# Itaconic acid

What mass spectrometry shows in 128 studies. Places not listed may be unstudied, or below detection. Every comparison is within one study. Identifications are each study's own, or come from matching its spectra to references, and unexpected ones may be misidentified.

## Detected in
* liver (Mus musculus) [10 studies]
* blood plasma (Homo sapiens) [7 studies]
* blood serum (Mus musculus) [7 studies]
* blood plasma (Mus musculus) [6 studies]
* K562 cells (Homo sapiens) [4 studies]
* kidney (Mus musculus) [4 studies]
* spleen (Mus musculus) [4 studies]
* urine (Homo sapiens) [3 studies]
* blood serum (Homo sapiens) [3 studies]
* leaf (Lactuca sativa) [3 studies]
* bone marrow-derived macrophages (Mus musculus) [3 studies]
* cerebrospinal fluid (Mus musculus) [3 studies]
* brain (Mus musculus) [3 studies]
* cultured cells (Escherichia coli) [2 studies]
* cerebrospinal fluid (Homo sapiens) [2 studies]
* feces (Homo sapiens) [2 studies]
* feces (Mus musculus) [2 studies]
* CD8+ T cells (Mus musculus) [2 studies]
* urine (Mus musculus) [2 studies]
* macrophages (Mus musculus) [2 studies]
* peritoneal macrophages (Mus musculus) [2 studies]
* colon (Mus musculus) [2 studies]
* lung (Mus musculus) [2 studies]
* skeletal muscle (Mus musculus) [2 studies]
* microglia (Mus musculus) [2 studies]
* bulb (Allium sativum) [1 study]
* blood plasma (Bos taurus) [1 study]
* uterine fluid (Bos taurus) [1 study]
* cultured cells (Breviolum minutum) [1 study]
* mother bulb (Corydalis yanhusuo) [1 study]
* son bulb (Corydalis yanhusuo) [1 study]
* larva (Danio rerio) [1 study]
* brain (Danio rerio) [1 study]
* eye (Danio rerio) [1 study]
* fin (Danio rerio) [1 study]
* heart (Danio rerio) [1 study]
* intestine (Danio rerio) [1 study]
* muscle (Danio rerio) [1 study]
* blood serum (Danio rerio) [1 study]
* fruit (Eriobotrya japonica) [1 study]
* fruit (Fragaria x ananassa) [1 study]
* saliva (Homo sapiens) [1 study]
* keratinocytes (Homo sapiens) [1 study]
* liver (Homo sapiens) [1 study]
* HOG cells (Homo sapiens) [1 study]
* U2OS cells (Homo sapiens) [1 study]
* neutrophils (Homo sapiens) [1 study]
* ICC21 cells (Homo sapiens) [1 study]
* peripheral blood mononuclear cells (Homo sapiens) [1 study]
* tumor-associated myeloid cells (Homo sapiens) [1 study]
* colorectal cancer cells (Homo sapiens) [1 study]
* xenograft tumor (Homo sapiens with Mus musculus) [1 study]
* MIA PaCa-2 cells (Homo sapiens) [1 study]
* CAR-T cells (Homo sapiens) [1 study]
* SEM cells (Homo sapiens) [1 study]
* platelets (Homo sapiens) [1 study]
* A375 cells (Homo sapiens) [1 study]
* A375-VR cells (Homo sapiens) [1 study]
* red blood cells (Homo sapiens with Babesia divergens) [1 study]
* cerebral cortex (Homo sapiens) [1 study]
* 143B cells (Homo sapiens) [1 study]
* 143B cells (Homo sapiens with Saccharomyces cerevisiae) [1 study]
* glioma stem cells (Homo sapiens) [1 study]
* seed (Lens culinaris) [1 study]
* fruit (Malus domestica) [1 study]
* feces (Mus musculus with Bacteroides acidifaciens) [1 study]
* feces (Mus musculus with Clostridia) [1 study]
* blood serum (Mus musculus with Pseudomonas aeruginosa) [1 study]
* tumor interstitial fluid (Mus musculus) [1 study]
* blood plasma (Mus musculus with Plasmodium chabaudi) [1 study]
* retina (Mus musculus) [1 study]
* retinal pigment epithelium (Mus musculus) [1 study]
* macrophages (Mus musculus with Homo sapiens) [1 study]
* peritoneal macrophages (Mus musculus with Homo sapiens) [1 study]
* stress erythroid progenitors (Mus musculus) [1 study]
* skeletal muscle (tibialis anterior) (Mus musculus) [1 study]
* skeletal muscle (upper arm) (Mus musculus) [1 study]
* activated B cells (Mus musculus) [1 study]
* heart ventricle (Mus musculus) [1 study]
* subcutaneous adipose tissue (Mus musculus) [1 study]
* cerebral cortex (Mus musculus) [1 study]
* cecal contents (Mus musculus) [1 study]
* tumor-associated myeloid cells (Mus musculus) [1 study]
* choroid plexus (Mus musculus) [1 study]
* peripheral blood mononuclear cells (Mus musculus) [1 study]
* liver macrophages (Mus musculus) [1 study]
* MEL cells (Mus musculus) [1 study]
* small intestine (Mus musculus) [1 study]
* quadriceps muscle (Mus musculus) [1 study]
* pancreas (Mus musculus) [1 study]
* thymus (Mus musculus) [1 study]
* white adipose tissue (Mus musculus) [1 study]
* feces (Mus musculus with Limosilactobacillus reuteri) [1 study]
* bone marrow-derived macrophages (Mus musculus with Escherichia coli) [1 study]
* lung tumor-derived cell lines (Mus musculus) [1 study]
* gastrocnemius muscle (Mus musculus) [1 study]
* T cells (Mus musculus) [1 study]
* heart (Mus musculus) [1 study]
* cortex (Mus musculus) [1 study]
* hippocampus (Mus musculus) [1 study]
* leaf (Ocimum basilicum) [1 study]
* leaf (Oryza sativa) [1 study]
* leaf (Panicum maximum) [1 study]
* leaf (Populus tremula x Populus tremuloides) [1 study]
* fruit (Prunus armeniaca) [1 study]
* right ventricle (Rattus norvegicus) [1 study]
* urine (Rattus norvegicus) [1 study]
* bone mesenchymal stem cells (Rattus norvegicus) [1 study]
* INS-1 832/13 cells (Rattus norvegicus) [1 study]
* ovary (Solanum lycopersicum) [1 study]
* fruit (Solanum lycopersicum) [1 study]
* blood plasma (Sus scrofa) [1 study]
* cultured cells (Symbiodinium microadriaticum) [1 study]
* blood plasma (Tamiasciurus hudsonicus) [1 study]
* tadpole (Xenopus tropicalis) [1 study]
* tail (Xenopus tropicalis) [1 study]
* small intestine contents (microbial community with Mus musculus) [1 study]

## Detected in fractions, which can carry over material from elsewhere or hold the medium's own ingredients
* cardiac fibroblasts, culture medium (Homo sapiens) [1 study]
* CAR-T cells, culture medium (Homo sapiens) [1 study]
* erythrocyte culture medium, culture medium (Homo sapiens) [1 study]
* erythrocyte culture medium, culture medium (Homo sapiens with Babesia divergens) [1 study]
* lymphoblastoid cell lines, culture medium (Homo sapiens) [1 study]
* culture medium (Mus musculus) [1 study]

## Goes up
* antimycin and myxothiazol (24 h) vs ethanol vehicle, in wild-type cells — human 143B osteosarcoma cells — 3x (n=3)
* antimycin and myxothiazol (24 h) vs ethanol vehicle, in ScURA-expressing cells — human 143B osteosarcoma cells — 3x (n=3)
* aged vs young — blood plasma of C57BL/6 mice — 2.9x (n=5)
* Plasmodium chabaudi infection vs uninfected — plasma of female NZO/HILtJ mice — 16x (n=10)
* DCBI injury and hemorrhagic shock vs sham, 0 min after end of shock — plasma of male Yorkshire swine — 1.7x (n=5)
* DCBI injury and hemorrhagic shock vs sham, 120 min after end of shock — plasma of male Yorkshire swine — 2.3x (n=5)
* DCBI injury and hemorrhagic shock vs sham, 240 min after end of shock — plasma of male Yorkshire swine — 1.8x (n=5)
* cecal ligation and puncture vs sham surgery, both gavaged with 12C-serine — serum of adult mice after cecal ligation and puncture vs serum of adult mice after sham surgery — 7.5x (n=4)
* cecal ligation and puncture vs sham surgery, both gavaged with 13C-serine — serum of adult mice after cecal ligation and puncture vs serum of adult mice after sham surgery — 10x (n=4)
* LPS + IFN-gamma (18 h) vs untreated, in Hif1a knockout cells — bone marrow-derived macrophages from mice — 5.3x (n=4)
* LPS (24 h) vs untreated, in wild type — mouse bone marrow-derived macrophages — 19x (n=5)
* LPS (24 h) vs untreated, in Nos2 knockout — mouse bone marrow-derived macrophages — 26x (n=5)
* killed Citrobacter rodentium (4 h) vs untreated — bone marrow-derived macrophages from mice — 24x (n=4)
* killed Listeria innocua (4 h) vs untreated — bone marrow-derived macrophages from mice — 30x (n=4)
* killed Pseudomonas aeruginosa (4 h) vs untreated — bone marrow-derived macrophages from mice — 17x (n=4)
* β-glucan training then LPS restimulation vs naive — bone marrow-derived macrophages from C57BL/6 mice, differentiated in culture with M-CSF — 26x (n=8)
* Sirt2 knockout vs wild type — CD8+ T cells purified from mouse spleen and stimulated with anti-CD3 for 72 h — 2.2x (n=4)
* intestinal epithelium-specific TIGAR knockout vs wild type, both with DSS — colon tissue of TIGAR-floxed mice — 2.2x (n=3)
* Babesia divergens infection vs uninfected — culture supernatant of human A+ erythrocyte cultures — 2.5x (n=5)
* Bacteroides acidifaciens colonization vs germ-free — feces of germ-free C57BL/6 mice — 1.9x (n=4)
* Clostridia consortium colonization vs germ-free — feces of germ-free C57BL/6 mice — 2.2x (n=4)
* white-fleshed vs orange-fleshed cultivars — fruit flesh of loquat cultivars — 1.5x (n=7)
* LPS (1 mg/kg, 18 h) vs sham control — hearts of aged (24-month-old) male C57BL/6J mice — 21x (n=5)
* LPS (3 mg/kg, 18 h) vs sham control — hearts of young adult (10-week-old) male C57BL/6J mice — quantified only in Young LPS (n=6)
* 100 nM folic acid vs 2,000 nM folic acid (6 days) — human K562 cells cultured in RPMI — 1.9x (n=4)
* GF109203X (5 µM, 6 days) vs vehicle, both in 100 nM folic acid — human K562 cells — 1.9x (n=4)
* cecal ligation and puncture sepsis (24 h) vs sham, both given 12C-serine — kidney of adult mice — 7.8x (n=4)
* cecal ligation and puncture vs sham surgery, both with vehicle gavage — liver of mice — 10x (n=3)
* engulfing vs non-engulfing macrophages after 4 h with necrotic Jurkat cells — mouse macrophages cultured with necrotic Jurkat cells — 2.5x (n=3)
* LPS and immune complexes for 24 h vs M0 (M-CSF only) — human macrophages differentiated in culture from CD14+ blood monocytes with M-CSF — 23x (n=3)
* IFN-gamma and LPS for 24 h vs M0 (M-CSF only) — human macrophages differentiated in culture from CD14+ blood monocytes with M-CSF — 110x (n=3)
* IFN-gamma and LPS for 72 h vs M0 (M-CSF only) — human macrophages differentiated in culture from CD14+ blood monocytes with M-CSF — 110x (n=3)
* maturity period vs expansion period — mother bulbs of field-grown Corydalis yanhusuo — 1.7x (n=3)
* Babesia divergens infection vs uninfected — human A+ erythrocyte cultures (pellets) — 61x (n=4)
* early imbibition at 25°C (12 h) vs dry seeds — seeds of Lens culinaris cv. Anicia — 2.5x (n=3)
* early imbibition at 30°C (8 h) vs dry seeds — seeds of Lens culinaris cv. Anicia — 2.5x (n=3)
* maturity period vs expansion period — son bulbs of field-grown Corydalis yanhusuo — 1.9x (n=3)
* cecal ligation and puncture vs sham, both given vehicle — spleen of mice — 8.4x (n=3)
* cecal ligation and puncture vs sham, both given 12C-serine — spleen of mice — 21x (n=4)
* E8I-Cre ATF4 transgene expression vs no-Cre control — CD3/CD28-activated OT-1 T cells from mouse splenocytes — 3.2x (n=4)
* 2-deoxyglucose injection vs tracer-only injection — whole stage 41-43 Xenopus tropicalis tadpoles — 2.4x (n=4)
* 24 h after tail amputation vs 0 h after amputation — tail tissue of Xenopus tropicalis tadpoles (stage 41-43) — 1.9x (n=8)
* CLP sepsis (24 h) vs sham surgery, both given vehicle — white adipose tissue of mice — 330x (n=3)
* human IMPDH2 S160del overexpression vs uninjected — whole stage 41 Xenopus tropicalis tadpoles — 1.9x (n=5)

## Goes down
* BPTES@MNT-coated titanium vs plain titanium — primary bone mesenchymal stem cells of young male rats cultured on titanium substrates — 2.1x (n=3)
* BPTES@MNT/PGA-coated titanium vs plain titanium — primary bone mesenchymal stem cells of young male rats cultured on titanium substrates — 4.6x (n=3)
* GOT1 knockout vs wild type, activated for 24 h — OT-I CD8+ T cells from mouse spleen and lymph nodes, activated in culture with anti-CD3 and anti-CD28 — 1.6x (n=3)
* simplified microbiota colonization vs germ-free — cecum content of 12-week-old mice — 2.5x (n=8)
* SPF microbiota colonization vs germ-free — cecum content of 12-week-old mice — 2.6x (n=7)
* 6Pgd knockdown vs empty vector control — J774A.1 mouse macrophage cells — 7.9x (n=5)
* g6pdi vs DMSO — whole stage 41-43 Xenopus tropicalis tadpoles — 2.2x (n=3)
* high-salt diet (4.0% NaCl) for 14 days vs low-salt diet (0.4% NaCl) — overnight urine of adult Sprague-Dawley rats — 3.6x (n=5)